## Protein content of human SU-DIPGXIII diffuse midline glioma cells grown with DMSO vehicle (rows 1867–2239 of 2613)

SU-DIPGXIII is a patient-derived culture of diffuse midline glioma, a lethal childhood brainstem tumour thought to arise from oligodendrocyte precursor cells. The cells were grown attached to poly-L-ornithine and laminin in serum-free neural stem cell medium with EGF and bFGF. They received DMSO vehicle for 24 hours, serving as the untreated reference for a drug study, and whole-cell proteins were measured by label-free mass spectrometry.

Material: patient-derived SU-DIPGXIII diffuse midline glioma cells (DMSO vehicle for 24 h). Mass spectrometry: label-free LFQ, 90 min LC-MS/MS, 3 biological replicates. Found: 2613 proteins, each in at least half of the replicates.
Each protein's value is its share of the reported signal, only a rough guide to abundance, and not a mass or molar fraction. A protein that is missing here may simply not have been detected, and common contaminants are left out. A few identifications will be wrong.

| Rank | Gene | Abundance (ppm) | Seen in |
| --- | --- | --- | --- |
| 1867 | ITGAV | 63 | 3/3 |
| 1868 | DHX16 | 63 | 3/3 |
| 1869 | SRGAP2/SRGAP2C/SRGAP2B | 63 | 3/3 |
| 1870 | MRPL1 | 62 | 3/3 |
| 1871 | VPS25 | 62 | 2/3 |
| 1872 | COL6A1 | 62 | 3/3 |
| 1873 | ETF1 | 62 | 2/3 |
| 1874 | EPHA2 | 62 | 3/3 |
| 1875 | POU3F2 | 62 | 2/3 |
| 1876 | NDUFA12 | 62 | 2/3 |
| 1877 | WDR18 | 62 | 3/3 |
| 1878 | TP53 | 62 | 3/3 |
| 1879 | NUP214 | 62 | 3/3 |
| 1880 | MTMR12 | 62 | 3/3 |
| 1881 | NT5C2 | 62 | 3/3 |
| 1882 | ATL2 | 62 | 3/3 |
| 1883 | KIF2C | 62 | 3/3 |
| 1884 | PAGE2/PAGE2B | 62 | 2/3 |
| 1885 | MRPL28 | 62 | 3/3 |
| 1886 | GPD2 | 62 | 3/3 |
| 1887 | MT-CO1 | 62 | 3/3 |
| 1888 | TAGLN3 | 62 | 3/3 |
| 1889 | DCTN4 | 62 | 3/3 |
| 1890 | METTL16 | 62 | 3/3 |
| 1891 | RFC4 | 62 | 3/3 |
| 1892 | PRIM2 | 62 | 3/3 |
| 1893 | EDC3 | 61 | 3/3 |
| 1894 | KLC2 | 61 | 2/3 |
| 1895 | EIF1AD | 61 | 3/3 |
| 1896 | EPS15 | 61 | 3/3 |
| 1897 | OPA1 | 61 | 3/3 |
| 1898 | BROX | 61 | 3/3 |
| 1899 | COPG2 | 61 | 3/3 |
| 1900 | DUSP12 | 61 | 3/3 |
| 1901 | EXOSC9 | 61 | 3/3 |
| 1902 | PTPN1 | 60 | 3/3 |
| 1903 | SCO2 | 60 | 2/3 |
| 1904 | PPP1R10 | 60 | 3/3 |
| 1905 | RAD23B | 60 | 3/3 |
| 1906 | COMMD9 | 60 | 3/3 |
| 1907 | SMAD5 | 60 | 2/3 |
| 1908 | MAZ | 60 | 3/3 |
| 1909 | CASP3 | 60 | 2/3 |
| 1910 | THOC7 | 60 | 3/3 |
| 1911 | PNPO | 60 | 3/3 |
| 1912 | OTUD6B | 60 | 3/3 |
| 1913 | EXOSC2 | 59 | 3/3 |
| 1914 | SPAG7 | 59 | 3/3 |
| 1915 | SENP3 | 59 | 2/3 |
| 1916 | NOSIP | 59 | 3/3 |
| 1917 | ABHD12 | 58 | 3/3 |
| 1918 | MAP7D1 | 58 | 3/3 |
| 1919 | HK2 | 58 | 3/3 |
| 1920 | MBD3 | 58 | 3/3 |
| 1921 | PPIG | 58 | 3/3 |
| 1922 | IRF2BPL | 58 | 3/3 |
| 1923 | PDCL3 | 58 | 3/3 |
| 1924 | NDUFAF4 | 58 | 3/3 |
| 1925 | COPS7B | 58 | 3/3 |
| 1926 | PICALM | 57 | 3/3 |
| 1927 | GCLC | 57 | 3/3 |
| 1928 | ADA | 57 | 3/3 |
| 1929 | CYCS | 57 | 2/3 |
| 1930 | TIPRL | 57 | 3/3 |
| 1931 | NUP210 | 57 | 3/3 |
| 1932 | COMMD8 | 57 | 2/3 |
| 1933 | PELP1 | 57 | 3/3 |
| 1934 | THOP1 | 57 | 3/3 |
| 1935 | ADGRE5 | 57 | 3/3 |
| 1936 | SUPT5H | 57 | 3/3 |
| 1937 | HGH1 | 57 | 3/3 |
| 1938 | BCL2L13 | 56 | 3/3 |
| 1939 | MMUT | 56 | 3/3 |
| 1940 | FADD | 56 | 3/3 |
| 1941 | EMC1 | 56 | 3/3 |
| 1942 | CPSF1 | 56 | 3/3 |
| 1943 | DNAJC17 | 56 | 3/3 |
| 1944 | PEX14 | 56 | 2/3 |
| 1945 | PSMD5 | 56 | 3/3 |
| 1946 | TRMT6 | 56 | 3/3 |
| 1947 | TMED5 | 56 | 2/3 |
| 1948 | YY1 | 56 | 3/3 |
| 1949 | MRPL27 | 56 | 2/3 |
| 1950 | MRPL17 | 55 | 3/3 |
| 1951 | MRPL44 | 55 | 2/3 |
| 1952 | MMS19 | 55 | 3/3 |
| 1953 | GRIPAP1 | 55 | 3/3 |
| 1954 | MRPS5 | 55 | 3/3 |
| 1955 | CCZ1/CCZ1B | 55 | 2/3 |
| 1956 | GPKOW | 55 | 3/3 |
| 1957 | MRPS23 | 55 | 3/3 |
| 1958 | PITPNA | 55 | 3/3 |
| 1959 | MRPS18B | 55 | 2/3 |
| 1960 | PPP3CA | 55 | 3/3 |
| 1961 | ADISSP | 55 | 3/3 |
| 1962 | EXOC8 | 54 | 3/3 |
| 1963 | CLPB | 54 | 3/3 |
| 1964 | ARHGAP1 | 54 | 3/3 |
| 1965 | AKAP8L | 54 | 3/3 |
| 1966 | IMPDH1 | 54 | 2/3 |
| 1967 | LARP4 | 54 | 3/3 |
| 1968 | MRPL39 | 54 | 2/3 |
| 1969 | EARS2 | 54 | 3/3 |
| 1970 | UBE2Q1 | 54 | 3/3 |
| 1971 | INTS3 | 54 | 3/3 |
| 1972 | REPS1 | 54 | 3/3 |
| 1973 | PTPN12 | 54 | 3/3 |
| 1974 | NAPA | 54 | 3/3 |
| 1975 | PLAA | 54 | 2/3 |
| 1976 | MPDU1 | 54 | 3/3 |
| 1977 | PEF1 | 53 | 2/3 |
| 1978 | ANXA11 | 53 | 3/3 |
| 1979 | HIBADH | 53 | 3/3 |
| 1980 | PRKCA | 53 | 3/3 |
| 1981 | NDUFS6 | 53 | 3/3 |
| 1982 | ATL3 | 53 | 3/3 |
| 1983 | MKI67 | 53 | 3/3 |
| 1984 | PCYT2 | 53 | 2/3 |
| 1985 | CPD | 53 | 3/3 |
| 1986 | PBRM1 | 53 | 3/3 |
| 1987 | STRN3 | 52 | 2/3 |
| 1988 | PRRC1 | 52 | 2/3 |
| 1989 | DCPS | 52 | 2/3 |
| 1990 | RPL26L1 | 52 | 3/3 |
| 1991 | MRPL47 | 52 | 3/3 |
| 1992 | SBF1 | 52 | 3/3 |
| 1993 | HOOK3 | 52 | 3/3 |
| 1994 | NUP88 | 52 | 3/3 |
| 1995 | TRMT10C | 52 | 2/3 |
| 1996 | CSTF3 | 52 | 3/3 |
| 1997 | PPP4R3A | 52 | 3/3 |
| 1998 | SCAF11 | 52 | 3/3 |
| 1999 | POGZ | 52 | 3/3 |
| 2000 | TM9SF2 | 52 | 2/3 |
| 2001 | SLC4A7 | 52 | 3/3 |
| 2002 | DDX23 | 51 | 2/3 |
| 2003 | LNPK | 51 | 3/3 |
| 2004 | MEAK7 | 51 | 3/3 |
| 2005 | OSBPL9 | 51 | 3/3 |
| 2006 | ADK | 51 | 3/3 |
| 2007 | SRSF10 | 51 | 2/3 |
| 2008 | DLGAP4 | 51 | 3/3 |
| 2009 | YME1L1 | 51 | 3/3 |
| 2010 | SON | 51 | 2/3 |
| 2011 | WASHC2A | 51 | 3/3 |
| 2012 | UBR4 | 51 | 3/3 |
| 2013 | USP3 | 51 | 3/3 |
| 2014 | IRGQ | 51 | 3/3 |
| 2015 | STXBP3 | 51 | 3/3 |
| 2016 | ZC3H4 | 51 | 3/3 |
| 2017 | PPM1F | 51 | 3/3 |
| 2018 | AAAS | 51 | 2/3 |
| 2019 | PCCA | 51 | 3/3 |
| 2020 | SBDS | 51 | 2/3 |
| 2021 | LARS2 | 50 | 2/3 |
| 2022 | SCFD1 | 50 | 3/3 |
| 2023 | BUD31 | 50 | 3/3 |
| 2024 | SCYL1 | 50 | 2/3 |
| 2025 | PSME3IP1 | 50 | 3/3 |
| 2026 | AP1G1 | 50 | 3/3 |
| 2027 | SARM1 | 50 | 3/3 |
| 2028 | NAA25 | 50 | 3/3 |
| 2029 | GNAO1 | 50 | 3/3 |
| 2030 | STAG2 | 50 | 2/3 |
| 2031 | PDE12 | 49 | 3/3 |
| 2032 | CARS1 | 49 | 3/3 |
| 2033 | SDHAF2 | 49 | 2/3 |
| 2034 | LIMA1 | 49 | 3/3 |
| 2035 | GOLPH3 | 49 | 3/3 |
| 2036 | UAP1 | 49 | 3/3 |
| 2037 | HACD2 | 49 | 2/3 |
| 2038 | OSBPL8 | 49 | 3/3 |
| 2039 | TMX1 | 49 | 2/3 |
| 2040 | RPRD1B | 49 | 3/3 |
| 2041 | NUFIP2 | 48 | 3/3 |
| 2042 | PWP2 | 48 | 2/3 |
| 2043 | GAS7 | 48 | 3/3 |
| 2044 | RRP12 | 48 | 3/3 |
| 2045 | CLGN | 48 | 3/3 |
| 2046 | NXF1 | 48 | 3/3 |
| 2047 | GAR1 | 48 | 3/3 |
| 2048 | NCAM1 | 48 | 3/3 |
| 2049 | NDUFB5 | 48 | 2/3 |
| 2050 | NOVA2 | 47 | 2/3 |
| 2051 | NDC80 | 47 | 3/3 |
| 2052 | SURF4 | 47 | 3/3 |
| 2053 | CNOT1 | 47 | 3/3 |
| 2054 | MRPL16 | 47 | 3/3 |
| 2055 | DNAJC13 | 47 | 3/3 |
| 2056 | GCLM | 47 | 2/3 |
| 2057 | NDUFA6 | 47 | 3/3 |
| 2058 | NDUFB3 | 47 | 3/3 |
| 2059 | NDUFA13 | 47 | 2/3 |
| 2060 | CHMP5 | 47 | 2/3 |
| 2061 | EIF2B4 | 47 | 3/3 |
| 2062 | PYCR2 | 47 | 3/3 |
| 2063 | ATXN2 | 47 | 3/3 |
| 2064 | GNS | 47 | 3/3 |
| 2065 | CEP170 | 47 | 3/3 |
| 2066 | PRPSAP1 | 47 | 3/3 |
| 2067 | EPS15L1 | 47 | 2/3 |
| 2068 | APPL1 | 46 | 2/3 |
| 2069 | SEPTIN10 | 46 | 3/3 |
| 2070 | GRK2 | 46 | 3/3 |
| 2071 | CBX5 | 46 | 3/3 |
| 2072 | AFG3L2 | 46 | 3/3 |
| 2073 | TAF4 | 46 | 2/3 |
| 2074 | DRG2 | 46 | 3/3 |
| 2075 | PRKAA1 | 46 | 3/3 |
| 2076 | PHF3 | 46 | 3/3 |
| 2077 | SDCBP | 46 | 3/3 |
| 2078 | SMAD4 | 46 | 3/3 |
| 2079 | GMPPB | 46 | 2/3 |
| 2080 | SPINDOC | 46 | 2/3 |
| 2081 | KAT8 | 46 | 2/3 |
| 2082 | USP24 | 46 | 2/3 |
| 2083 | SAP30 | 46 | 2/3 |
| 2084 | EXOSC4 | 46 | 2/3 |
| 2085 | NOC4L | 46 | 2/3 |
| 2086 | STX6 | 46 | 3/3 |
| 2087 | CBX1 | 46 | 3/3 |
| 2088 | YLPM1 | 45 | 3/3 |
| 2089 | S100A11 | 45 | 3/3 |
| 2090 | ACAD9 | 45 | 3/3 |
| 2091 | GNB4 | 45 | 2/3 |
| 2092 | SACS | 45 | 3/3 |
| 2093 | GSK3B | 45 | 3/3 |
| 2094 | TIMM9 | 45 | 2/3 |
| 2095 | GMDS | 45 | 2/3 |
| 2096 | TTYH3 | 45 | 3/3 |
| 2097 | MRPS16 | 45 | 2/3 |
| 2098 | MRPS11 | 45 | 2/3 |
| 2099 | TUBA4A | 45 | 2/3 |
| 2100 | PRPF31 | 45 | 3/3 |
| 2101 | DHFR | 45 | 3/3 |
| 2102 | GNA14/GNA11 | 45 | 2/3 |
| 2103 | USP22 | 45 | 3/3 |
| 2104 | POLA1 | 45 | 3/3 |
| 2105 | HGS | 44 | 3/3 |
| 2106 | CDK4 | 44 | 2/3 |
| 2107 | ARFGAP2 | 44 | 3/3 |
| 2108 | GOLGB1 | 44 | 3/3 |
| 2109 | MTPAP | 44 | 3/3 |
| 2110 | WDR48 | 44 | 2/3 |
| 2111 | FIP1L1 | 44 | 3/3 |
| 2112 | ANAPC7 | 44 | 3/3 |
| 2113 | MRPS26 | 44 | 3/3 |
| 2114 | CHP1 | 44 | 2/3 |
| 2115 | ACBD3 | 44 | 3/3 |
| 2116 | MRPS9 | 44 | 3/3 |
| 2117 | SULT1A1/SULT1A2 | 43 | 3/3 |
| 2118 | NOL9 | 43 | 3/3 |
| 2119 | ZNF326 | 43 | 3/3 |
| 2120 | CWF19L1 | 43 | 3/3 |
| 2121 | UFL1 | 43 | 3/3 |
| 2122 | MAK16 | 43 | 2/3 |
| 2123 | PAF1 | 43 | 3/3 |
| 2124 | CDC73 | 43 | 3/3 |
| 2125 | SCD | 43 | 3/3 |
| 2126 | PPP4R2 | 42 | 2/3 |
| 2127 | COASY | 42 | 3/3 |
| 2128 | STX7 | 42 | 2/3 |
| 2129 | CCDC12 | 42 | 3/3 |
| 2130 | NUP35 | 42 | 2/3 |
| 2131 | JMJD6 | 42 | 3/3 |
| 2132 | BRD4 | 42 | 3/3 |
| 2133 | HRAS/NRAS | 42 | 2/3 |
| 2134 | UBR5 | 42 | 3/3 |
| 2135 | MAD1L1 | 42 | 2/3 |
| 2136 | EEFSEC | 42 | 2/3 |
| 2137 | PLCB3 | 42 | 3/3 |
| 2138 | SV2A | 42 | 3/3 |
| 2139 | CCDC88A | 42 | 3/3 |
| 2140 | CAST | 42 | 3/3 |
| 2141 | ATP6V1D | 42 | 2/3 |
| 2142 | PPP4R1 | 42 | 3/3 |
| 2143 | PRCP | 41 | 3/3 |
| 2144 | ILK | 41 | 3/3 |
| 2145 | NDUFA2 | 41 | 2/3 |
| 2146 | RBM26 | 41 | 2/3 |
| 2147 | WBP11 | 41 | 2/3 |
| 2148 | EPHX1 | 41 | 2/3 |
| 2149 | DNAJC10 | 41 | 3/3 |
| 2150 | CDC20 | 41 | 3/3 |
| 2151 | MORF4L2 | 40 | 3/3 |
| 2152 | PRPF38B | 40 | 3/3 |
| 2153 | SGTB | 40 | 3/3 |
| 2154 | PHAX | 40 | 2/3 |
| 2155 | NELFE | 40 | 3/3 |
| 2156 | TBL3 | 40 | 3/3 |
| 2157 | SNW1 | 40 | 3/3 |
| 2158 | FANCI | 40 | 3/3 |
| 2159 | NDRG3 | 40 | 3/3 |
| 2160 | CTCF | 40 | 3/3 |
| 2161 | GBA1 | 40 | 3/3 |
| 2162 | ALDH3A2 | 40 | 2/3 |
| 2163 | ECH1 | 40 | 3/3 |
| 2164 | MPC1 | 40 | 3/3 |
| 2165 | MRPS28 | 40 | 2/3 |
| 2166 | B2M | 40 | 2/3 |
| 2167 | TCOF1 | 40 | 3/3 |
| 2168 | RAB4A | 40 | 3/3 |
| 2169 | DIAPH2 | 40 | 2/3 |
| 2170 | GTF2E1 | 40 | 3/3 |
| 2171 | FTH1 | 40 | 3/3 |
| 2172 | CUL1 | 40 | 3/3 |
| 2173 | INTS5 | 40 | 2/3 |
| 2174 | PPP1R2/PPP1R2B | 39 | 2/3 |
| 2175 | PMM2 | 39 | 3/3 |
| 2176 | USP15 | 39 | 3/3 |
| 2177 | PIPOX | 39 | 3/3 |
| 2178 | ZC3HAV1 | 39 | 3/3 |
| 2179 | NUP107 | 39 | 2/3 |
| 2180 | FARP1 | 39 | 3/3 |
| 2181 | BASP1 | 39 | 3/3 |
| 2182 | CPSF2 | 39 | 2/3 |
| 2183 | ITPRID2 | 39 | 2/3 |
| 2184 | ZNF512 | 39 | 2/3 |
| 2185 | RPRD2 | 39 | 3/3 |
| 2186 | NOP10 | 39 | 3/3 |
| 2187 | NDUFA9 | 38 | 3/3 |
| 2188 | CEP43 | 38 | 2/3 |
| 2189 | SEC11A | 38 | 3/3 |
| 2190 | MRPL43 | 38 | 2/3 |
| 2191 | NOC3L | 38 | 2/3 |
| 2192 | PXN | 38 | 3/3 |
| 2193 | EHMT2 | 38 | 2/3 |
| 2194 | LAS1L | 38 | 2/3 |
| 2195 | RPS6KB1 | 37 | 2/3 |
| 2196 | MPI | 37 | 2/3 |
| 2197 | SETD7 | 37 | 2/3 |
| 2198 | NAT10 | 37 | 2/3 |
| 2199 | INPPL1 | 37 | 3/3 |
| 2200 | CYFIP2 | 37 | 3/3 |
| 2201 | MPG | 37 | 3/3 |
| 2202 | GNL3L | 37 | 2/3 |
| 2203 | MRPL2 | 37 | 2/3 |
| 2204 | VAC14 | 37 | 2/3 |
| 2205 | SORT1 | 37 | 2/3 |
| 2206 | FMR1 | 37 | 3/3 |
| 2207 | WASHC5 | 37 | 2/3 |
| 2208 | RPF2 | 37 | 3/3 |
| 2209 | RNF114 | 37 | 3/3 |
| 2210 | MYL6B | 37 | 3/3 |
| 2211 | TAB1 | 37 | 3/3 |
| 2212 | FLAD1 | 37 | 3/3 |
| 2213 | NUP205 | 36 | 3/3 |
| 2214 | SUPT6H | 36 | 3/3 |
| 2215 | DVL2 | 36 | 2/3 |
| 2216 | C8orf33 | 36 | 2/3 |
| 2217 | COQ9 | 36 | 3/3 |
| 2218 | MYLK | 36 | 2/3 |
| 2219 | SEC24D | 36 | 2/3 |
| 2220 | PPFIA1 | 36 | 3/3 |
| 2221 | NOL6 | 36 | 3/3 |
| 2222 | CDC34 | 36 | 2/3 |
| 2223 | CHD8 | 36 | 2/3 |
| 2224 | TEX10 | 36 | 2/3 |
| 2225 | SPAG5 | 36 | 3/3 |
| 2226 | ANKHD1 | 35 | 3/3 |
| 2227 | NIT2 | 35 | 2/3 |
| 2228 | STXBP1 | 35 | 2/3 |
| 2229 | PKN2 | 35 | 3/3 |
| 2230 | WDR3 | 35 | 3/3 |
| 2231 | TOR1AIP2 | 35 | 3/3 |
| 2232 | DDX50 | 35 | 3/3 |
| 2233 | POLR3A | 35 | 3/3 |
| 2234 | ABCF2 | 35 | 2/3 |
| 2235 | FKBP9 | 35 | 2/3 |
| 2236 | RRP9 | 35 | 2/3 |
| 2237 | PURB | 35 | 3/3 |
| 2238 | SMAP2 | 35 | 2/3 |
| 2239 | PTBP2 | 35 | 3/3 |